== Col28a1 (Collagen alpha-1(XXVIII) chain) in Mus musculus ==

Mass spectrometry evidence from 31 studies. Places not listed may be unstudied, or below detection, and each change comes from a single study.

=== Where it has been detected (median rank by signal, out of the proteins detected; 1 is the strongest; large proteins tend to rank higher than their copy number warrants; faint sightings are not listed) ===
- dorsal root ganglion: #380 of 7900 (3 studies, 240 to 1600)
- sciatic nerve: #690 of 5500 (6 studies, 170 to 850)
- periodontal ligament: #260 of 500 (1 study)
- peripheral nerve: #890 of 2900 (1 study)
- tendon: #810 of 2300 (1 study)
- circle of Willis: #1100 of 4000 (1 study)
- paw skin: #2100 of 6900 (2 studies, 1700 to 2400)
- skin: #1400 of 2600 (1 study)
- nucleus pulposus: #2000 of 4300 (1 study)
- NCU10K cells: #2100 of 3600 (1 study)
- skeletal muscle: #2500 of 3700 (1 study)
- spinal cord: #3400 of 6900 (1 study)
- subcutaneous adipose tissue: #4200 of 8700 (1 study)
- colon: #3200 of 4800 (1 study)
- gonadal white adipocytes: #4400 of 7600 (1 study)
- adipose tissue: #4200 of 6500 (1 study)
- brown adipose tissue: #4800 of 7000 (2 studies, 4200 to 5400)
- spinal cord stem cell cultures: #5100 of 7700 (1 study)
- visceral adipose tissue: #5700 of 8700 (1 study)

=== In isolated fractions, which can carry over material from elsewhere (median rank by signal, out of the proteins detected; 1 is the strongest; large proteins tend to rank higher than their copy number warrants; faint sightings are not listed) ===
- tail tendon, high salt/SDS extract: #310 of 1100 (1 study)

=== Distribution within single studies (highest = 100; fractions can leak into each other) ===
- dorsal root ganglion 100, sciatic nerve 32, paw skin 12, dorsal spinal cord 1

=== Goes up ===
- decellularized extracellular matrix of colon from mice | DSS colitis day 80 vs healthy | 2.2x (n=5)
- pancreas of mice | cerulein-induced acute pancreatitis vs sham | 2.3x (n=6)
- sciatic nerve tissue of adult mice | low-pain neuromas vs uninjured intact nerves | 1.3x (n=6)
- sciatic nerve tissue of adult mice | high-pain neuromas vs uninjured intact nerves | 1.3x (n=6)
- superior mesenteric artery of 14-week-old mice | smooth muscle-specific LRP1 knockout vs wild type | 3.7x (n=4)

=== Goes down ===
- decellularized extracellular matrix of colon from mice | DSS colitis day 10 vs healthy | 1.9x (n=5)
- intestinal epithelial cells isolated from the colon of mice | wild-type Citrobacter rodentium infection vs uninfected | 2.6x (n=2)
- cultured NG2-positive pericytes from mouse skin | siRNA knockdown vs negative control siRNA | 1.6x (n=3)

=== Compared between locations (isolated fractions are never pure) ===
- Mus musculus | distal vs proximal colon epithelium | quantified only in distal colon (n=4)
- Mus musculus | dorsal spinal cord vs dorsal root ganglia | 66x lower (n=6)

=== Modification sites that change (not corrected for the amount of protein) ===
- T1070 O-GalNAc glycosylation (Q2UY11): submandibular gland of six-month-old male mice | Galnt3 knockout vs wild type | 1.4x lower (n=2)